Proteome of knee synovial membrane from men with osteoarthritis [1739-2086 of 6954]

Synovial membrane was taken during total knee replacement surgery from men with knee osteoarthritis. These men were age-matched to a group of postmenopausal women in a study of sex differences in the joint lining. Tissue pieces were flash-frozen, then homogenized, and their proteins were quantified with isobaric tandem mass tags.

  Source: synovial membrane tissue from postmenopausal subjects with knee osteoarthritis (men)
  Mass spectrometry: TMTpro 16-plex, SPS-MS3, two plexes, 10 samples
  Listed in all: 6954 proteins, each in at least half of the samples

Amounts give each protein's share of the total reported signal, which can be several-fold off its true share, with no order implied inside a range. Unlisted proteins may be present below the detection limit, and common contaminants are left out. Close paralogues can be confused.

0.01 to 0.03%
  AARSD1 Alanyl-tRNA editing protein Aarsd1
  ADIRF Adipogenesis regulatory factor
  ADPRH ADP-ribosylhydrolase ARH1
  AGK Acylglycerol kinase, mitochondrial
  AIMP1 Aminoacyl tRNA synthase complex-interacting multifunctional protein 1
  ALDH1A3 Retinaldehyde dehydrogenase 3
  ALDH1B1 Aldehyde dehydrogenase X, mitochondrial
  ALDOC Fructose-bisphosphate aldolase C
  APIP Methylthioribulose-1-phosphate dehydratase
  APOL2 Apolipoprotein L2
  APOM Apolipoprotein M
  APOOL MICOS complex subunit MIC27
  ARFGAP3 ADP-ribosylation factor GTPase-activating protein 3
  ARHGEF17 Rho guanine nucleotide exchange factor 17
  ARMH3 Armadillo-like helical domain-containing protein 3
  ARPC5 Actin-related protein 2/3 complex subunit 5
  ATRN Attractin
  BAG5 BAG family molecular chaperone regulator 5
  BCAT1 Branched-chain-amino-acid aminotransferase, cytosolic
  BPHL Serine hydrolase BPHL
  C1QB Complement C1q subcomponent subunit B
  CAPNS1 Calpain small subunit 1
  CBR3 Carbonyl reductase [NADPH] 3
  CBX5 Chromobox protein homolog 5
  CCDC22 Coiled-coil domain-containing protein 22
  CCDC6 Coiled-coil domain-containing protein 6
  CCDC91 Coiled-coil domain-containing protein 91
  CCN2 CCN family member 2
  CD81 CD81 antigen
  CDK11B Cyclin-dependent kinase 11B
  CDKN2AIP CDKN2A-interacting protein
  CHID1 Chitinase domain-containing protein 1
  CHMP1A Charged multivesicular body protein 1a
  CLIC2 Chloride intracellular channel protein 2
  CLPB Mitochondrial disaggregase
  CMPK1 UMP-CMP kinase
  CNN3 Calponin-3
  CNPY2 Protein canopy homolog 2
  COG4 Conserved oligomeric Golgi complex subunit 4
  COL6A6 Collagen alpha-6(VI) chain
  COX6C Cytochrome c oxidase subunit 6C
  CSTB Cystatin-B
  CTNND1 Catenin delta-1
  CTSA Lysosomal protective protein
  CTSC Dipeptidyl peptidase 1
  CYB5A Cytochrome b5
  CYBC1 Cytochrome b-245 chaperone 1
  CYRIB CYFIP-related Rac1 interactor B
  DDX21 Nucleolar RNA helicase 2
  DGKA Diacylglycerol kinase alpha
  DHRS1 Dehydrogenase/reductase SDR family member 1
  DNAJC11 DnaJ homolog subfamily C member 11
  EDC4 Enhancer of mRNA-decapping protein 4
  EFEMP2 EGF-containing fibulin-like extracellular matrix protein 2
  EFHD2 EF-hand domain-containing protein D2
  EIF3J Eukaryotic translation initiation factor 3 subunit J
  EIF4B Eukaryotic translation initiation factor 4B
  EIF4E Eukaryotic translation initiation factor 4E
  EMC1 ER membrane protein complex subunit 1
  ENDOD1 Endonuclease domain-containing 1 protein
  ENTPD1 Ectonucleoside triphosphate diphosphohydrolase 1
  EPHX2 Bifunctional epoxide hydrolase 2
  FABP5 Fatty acid-binding protein 5
  FCGRT IgG receptor FcRn large subunit p51
  FER Tyrosine-protein kinase Fer
  GLRX3 Glutaredoxin-3
  GNPDA1 Glucosamine-6-phosphate deaminase 1
  GOLGA5 Golgin subfamily A member 5
  GPC1 Glypican-1
  GRN Progranulin
  GUSB Beta-glucuronidase
  HACD2 Very-long-chain (3R)-3-hydroxyacyl-CoA dehydratase 2
  HAGH Hydroxyacylglutathione hydrolase, mitochondrial
  HBS1L HBS1-like protein
  HERC4 Probable E3 ubiquitin-protein ligase HERC4
  HMGB2 High mobility group protein B2
  HMGN1 Non-histone chromosomal protein HMG-14
  HNRNPH3 Heterogeneous nuclear ribonucleoprotein H3
  HSPB8 Heat shock protein beta-8
  HTT Huntingtin
  IGFBP6 Insulin-like growth factor-binding protein 6
  ISCU Iron-sulfur cluster assembly enzyme ISCU
  ITGB3 Integrin beta-3
  ITPR3 Inositol 1,4,5-trisphosphate-gated calcium channel ITPR3
  JCHAIN Immunoglobulin J chain
  KIF1C Kinesin-like protein KIF1C
  LIG3 DNA ligase 3
  LRSAM1 E3 ubiquitin-protein ligase LRSAM1
  LSS Lanosterol synthase
  LUC7L2 Putative RNA-binding protein Luc7-like 2
  LYN Tyrosine-protein kinase Lyn
  MAN2B1 Lysosomal alpha-mannosidase
  MCCC1 Methylcrotonoyl-CoA carboxylase subunit alpha, mitochondrial
  MIA2 Melanoma inhibitory activity protein 2
  MIX23 Protein MIX23
  MME Neprilysin
  MPP1 55 kDa erythrocyte membrane protein
  MRTO4 mRNA turnover protein 4 homolog
  MTPN Myotrophin
  MYO1F Unconventional myosin-If
  MYOC Myocilin
  NAP1L4 Nucleosome assembly protein 1-like 4
  NCK1 SH2/SH3 adapter protein NCK1
  NEMF Ribosome quality control complex subunit NEMF
  NHERF2 Na(+)/H(+) exchange regulatory cofactor NHE-RF2
  NHLRC2 NHL repeat-containing protein 2
  NLN Neurolysin, mitochondrial
  NUP133 Nuclear pore complex protein Nup133
  OAS3 2'-5'-oligoadenylate synthase 3
  OLFML1 Olfactomedin-like protein 1
  OXR1 Oxidation resistance protein 1
  PCCB Propionyl-CoA carboxylase beta chain, mitochondrial
  PCNT Pericentrin
  PDAP1 28 kDa heat- and acid-stable phosphoprotein
  PDGFRB Platelet-derived growth factor receptor beta
  PDPR Pyruvate dehydrogenase phosphatase regulatory subunit, mitochondrial
  PDXDC1 Pyridoxal-dependent decarboxylase domain-containing protein 1
  PFDN1 Prefoldin subunit 1
  PFDN2 Prefoldin subunit 2
  PGGT1B Geranylgeranyl transferase type-1 subunit beta
  PLCG1 1-phosphatidylinositol 4,5-bisphosphate phosphodiesterase gamma-1
  PMM2 Phosphomannomutase 2
  PPM1G Protein phosphatase 1G
  PPME1 Protein phosphatase methylesterase 1
  PPP1R12C Protein phosphatase 1 regulatory subunit 12C
  PPP6R3 Serine/threonine-protein phosphatase 6 regulatory subunit 3
  PRKAR2B cAMP-dependent protein kinase type II-beta regulatory subunit
  PRRC1 Protein PRRC1
  PSIP1 PC4 and SFRS1-interacting protein
  PSMA2 Proteasome subunit alpha type-2
  PSMB2 Proteasome subunit beta type-2
  PSMB6 Proteasome subunit beta type-6
  PURA Transcriptional activator protein Pur-alpha
  PURB Transcriptional regulator protein Pur-beta
  PZP Pregnancy zone protein
  RAB13 Ras-related protein Rab-13
  RAB21 Ras-related protein Rab-21
  RAB2A Ras-related protein Rab-2A
  RAB35 Ras-related protein Rab-35
  RAB5C Ras-related protein Rab-5C
  RAP1B Ras-related protein Rap-1b
  RBM14 RNA-binding protein 14
  RBM22 Pre-mRNA-splicing factor RBM22
  RBM8A RNA-binding protein 8A
  RCN1 Reticulocalbin-1
  RECK Reversion-inducing cysteine-rich protein with Kazal motifs
  RENBP N-acylglucosamine 2-epimerase
  REXO2 Oligoribonuclease, mitochondrial
  RNASET2 Ribonuclease T2
  RPL12 Large ribosomal subunit protein uL11
  RPL14 Large ribosomal subunit protein eL14
  RPL21 Large ribosomal subunit protein eL21
  RPS21 Small ribosomal subunit protein eS21
  RPS5 Small ribosomal subunit protein uS7
  RRAS Ras-related protein R-Ras
  RUFY2 RUN and FYVE domain-containing protein 2
  RUSF1 RUS family member 1
  SARNP SAP domain-containing ribonucleoprotein
  SCARA5 Scavenger receptor class A member 5
  SEC16A Protein transport protein Sec16A
  SEC24C Protein transport protein Sec24C
  SEC61A1 Protein transport protein Sec61 subunit alpha isoform 1
  SEC62 Translocation protein SEC62
  SELENOP Selenoprotein P
  SEPTIN10 Septin-10
  SERPINA4 Kallistatin
  SET Protein SET
  SF1 Splicing factor 1
  SFXN1 Sideroflexin-1
  SGCD Delta-sarcoglycan
  SH3PXD2B SH3 and PX domain-containing protein 2B
  SKIC8 Superkiller complex protein 8
  SLC25A12 Electrogenic aspartate/glutamate antiporter SLC25A12, mitochondrial
  SLC25A20 Mitochondrial carnitine/acylcarnitine carrier protein
  SLC38A10 Solute carrier family 38 member 10
  SMARCC2 SWI/SNF complex subunit SMARCC2
  SNRPA1 U2 small nuclear ribonucleoprotein A'
  SNX7 Sorting nexin-7
  SON Protein SON
  SPECC1 Cytospin-B
  SRP14 Signal recognition particle 14 kDa protein
  SRSF5 Serine/arginine-rich splicing factor 5
  STK38 Serine/threonine-protein kinase 38
  STK38L Serine/threonine-protein kinase 38-like
  SYNJ2BP Synaptojanin-2-binding protein
  TAOK1 Serine/threonine-protein kinase TAO1
  TAPBP Tapasin
  THOP1 Thimet oligopeptidase
  TMEM214 Transmembrane protein 214
  TNPO1 Transportin-1
  TNPO2 Transportin-2
  TNPO3 Transportin-3
  TPM3 Tropomyosin alpha-3 chain
  TRIM4 E3 ubiquitin-protein ligase TRIM4
  UBA7 Ubiquitin-like modifier-activating enzyme 7
  UBAP2L Ubiquitin-associated protein 2-like
  UBE2M NEDD8-conjugating enzyme Ubc12
  UGGT2 UDP-glucose:glycoprotein glucosyltransferase 2
  VAMP8 Vesicle-associated membrane protein 8
  VAT1L Synaptic vesicle membrane protein VAT-1 homolog-like
  VPS26B Vacuolar protein sorting-associated protein 26B
  VPS41 Vacuolar protein sorting-associated protein 41 homolog
  VWA8 von Willebrand factor A domain-containing protein 8
  WDR91 WD repeat-containing protein 91
  WLS Protein wntless homolog
  YLPM1 YLP motif-containing protein 1
  ZC3HAV1 Zinc finger CCCH-type antiviral protein 1
  ZMPSTE24 CAAX prenyl protease 1 homolog
  ZW10 Centromere/kinetochore protein zw10 homolog

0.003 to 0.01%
  ACACA Acetyl-CoA carboxylase 1
  ADA Adenosine deaminase
  ADH1C Alcohol dehydrogenase 1C
  AGFG1 Arf-GAP domain and FG repeat-containing protein 1
  AHSA1 Activator of 90 kDa heat shock protein ATPase homolog 1
  ALG5 Dolichyl-phosphate beta-glucosyltransferase
  ALOX5 Polyunsaturated fatty acid 5-lipoxygenase
  ANKS1A Ankyrin repeat and SAM domain-containing protein 1A
  APRT Adenine phosphoribosyltransferase
  ARF3 ADP-ribosylation factor 3
  ARF5 ADP-ribosylation factor 5
  ARFGAP2 ADP-ribosylation factor GTPase-activating protein 2
  ARHGEF40 Rho guanine nucleotide exchange factor 40
  ARIH1 E3 ubiquitin-protein ligase ARIH1
  ARL8A ADP-ribosylation factor-like protein 8A
  ARRB1 Beta-arrestin-1
  ATP1B3 Sodium/potassium-transporting ATPase subunit beta-3
  ATP5MG ATP synthase F(0) complex subunit g, mitochondrial
  ATRX Transcriptional regulator ATRX
  ATXN10 Ataxin-10
  B2M Beta-2-microglobulin
  BAG1 BAG family molecular chaperone regulator 1
  BIRC6 Dual E2 ubiquitin-conjugating enzyme/E3 ubiquitin-protein ligase BIRC6
  CAB39 Calcium-binding protein 39
  CARM1 Histone-arginine methyltransferase CARM1
  CBX3 Chromobox protein homolog 3
  CC2D1A Coiled-coil and C2 domain-containing protein 1A
  CCAR1 Cell division cycle and apoptosis regulator protein 1
  CGNL1 Cingulin-like protein 1
  CISD1 CDGSH iron-sulfur domain-containing protein 1
  COG1 Conserved oligomeric Golgi complex subunit 1
  COL2A1 Collagen alpha-1(II) chain
  CORO2B Coronin-2B
  CRELD1 Protein disulfide isomerase CRELD1
  CRIP2 Cysteine-rich protein 2
  CRLF3 Cytokine receptor-like factor 3
  CSNK1A1 Casein kinase I isoform alpha
  CTCF Transcriptional repressor CTCF
  CYC1 Cytochrome c1, heme protein, mitochondrial
  DARS2 Aspartate--tRNA ligase, mitochondrial
  DCAKD Dephospho-CoA kinase domain-containing protein
  DDI2 Protein DDI1 homolog 2
  DHX36 ATP-dependent DNA/RNA helicase DHX36
  DUT Deoxyuridine 5'-triphosphate nucleotidohydrolase, mitochondrial
  EFL1 Elongation factor-like GTPase 1
  EIF4G3 Eukaryotic translation initiation factor 4 gamma 3
  EWSR1 RNA-binding protein EWS
  FAF2 FAS-associated factor 2
  FAM3C Protein FAM3C
  FBXO4 F-box only protein 4
  FNTA Protein farnesyltransferase/geranylgeranyltransferase type-1 subunit alpha
  FUCA1 Tissue alpha-L-fucosidase
  GATM Glycine amidinotransferase, mitochondrial
  GMDS GDP-mannose 4,6 dehydratase
  GRB2 Growth factor receptor-bound protein 2
  GULP1 PTB domain-containing engulfment adapter protein 1
  HEXA Beta-hexosaminidase subunit alpha
  HNRNPLL Heterogeneous nuclear ribonucleoprotein L-like
  IGHV3-9 Immunoglobulin heavy variable 3-9
  IGHV6-1 Immunoglobulin heavy variable 6-1
  INPP1 Inositol polyphosphate 1-phosphatase
  ISOC1 Isochorismatase domain-containing protein 1
  JUP Junction plakoglobin
  KIF13A Kinesin-like protein KIF13A
  LANCL2 LanC-like protein 2
  LYPLA1 Acyl-protein thioesterase 1
  MAN2C1 Alpha-mannosidase 2C1
  MAPK14 Mitogen-activated protein kinase 14
  MAPKAPK2 MAP kinase-activated protein kinase 2
  MAT2A S-adenosylmethionine synthase isoform type-2
  MBOAT7 Membrane-bound acylglycerophosphatidylinositol O-acyltransferase MBOAT7
  MELTF Melanotransferrin
  MESD LRP chaperone MESD
  NAE1 NEDD8-activating enzyme E1 regulatory subunit
  NAXD ATP-dependent (S)-NAD(P)H-hydrate dehydratase
  NDUFA7 NADH dehydrogenase [ubiquinone] 1 alpha subcomplex subunit 7
  NDUFV2 NADH dehydrogenase [ubiquinone] flavoprotein 2, mitochondrial
  NF1 Neurofibromin
  NME3 Nucleoside diphosphate kinase 3
  NMI N-myc-interactor
  NMT1 Glycylpeptide N-tetradecanoyltransferase 1
  NOTCH2 Neurogenic locus notch homolog protein 2
  NRDC Nardilysin
  OAT Ornithine aminotransferase, mitochondrial
  OSBPL8 Oxysterol-binding protein-related protein 8
  P4HA2 Prolyl 4-hydroxylase subunit alpha-2
  PALS2 Protein PALS2
  PCNA Proliferating cell nuclear antigen
  PHLDB2 Pleckstrin homology-like domain family B member 2
  PKN1 Serine/threonine-protein kinase N1
  PLEKHA5 Pleckstrin homology domain-containing family A member 5
  PLOD2 Procollagen-lysine,2-oxoglutarate 5-dioxygenase 2
  PPCS Phosphopantothenate--cysteine ligase
  PPP3R1 Calcineurin subunit B type 1
  PSD3 PH and SEC7 domain-containing protein 3
  PSMB1 Proteasome subunit beta type-1
  PSMB10 Proteasome subunit beta type-10
  PUF60 Poly(U)-binding-splicing factor PUF60
  QNG1 Queuosine 5'-phosphate N-glycosylase/hydrolase
  RAB12 Ras-related protein Rab-12
  RAB27A Ras-related protein Rab-27A
  RCC1 Regulator of chromosome condensation
  RIPK1 Receptor-interacting serine/threonine-protein kinase 1
  RMDN3 Regulator of microtubule dynamics protein 3
  RP2 Protein XRP2
  RPL11 Large ribosomal subunit protein uL5
  RPL27A Large ribosomal subunit protein uL15
  RPS23 Small ribosomal subunit protein uS12
  SAFB Scaffold attachment factor B1
  SBF2 Myotubularin-related protein 13
  SCPEP1 Retinoid-inducible serine carboxypeptidase
  SCRIB Protein scribble homolog
  SEC11A Signal peptidase complex catalytic subunit SEC11A
  SEC63 Translocation protein SEC63 homolog
  SEPTIN8 Septin-8
  SGCE Epsilon-sarcoglycan
  SIN3A Paired amphipathic helix protein Sin3a
  SIRPA Tyrosine-protein phosphatase non-receptor type substrate 1
  SNAP23 Synaptosomal-associated protein 23
  SNX27 Sorting nexin-27
  STOML2 Stomatin-like protein 2, mitochondrial
  STX4 Syntaxin-4
  SUB1 Activated RNA polymerase II transcriptional coactivator p15
  SYVN1 E3 ubiquitin-protein ligase synoviolin
  TBC1D17 TBC1 domain family member 17
  TECR Very-long-chain enoyl-CoA reductase
  TGFBRAP1 Transforming growth factor-beta receptor-associated protein 1
  TIMM10 Mitochondrial import inner membrane translocase subunit Tim10
  TIMP2 Metalloproteinase inhibitor 2
  TNFAIP8 Tumor necrosis factor alpha-induced protein 8
  TPP1 Tripeptidyl-peptidase 1
  TRMT10C tRNA methyltransferase 10 homolog C
  TUBB Tubulin beta chain
  TUBGCP2 Gamma-tubulin complex component 2
  TWF1 Twinfilin-1
  UBE3A Ubiquitin-protein ligase E3A
  UBXN4 UBX domain-containing protein 4
  WFS1 Wolframin
  ZFR Zinc finger RNA-binding protein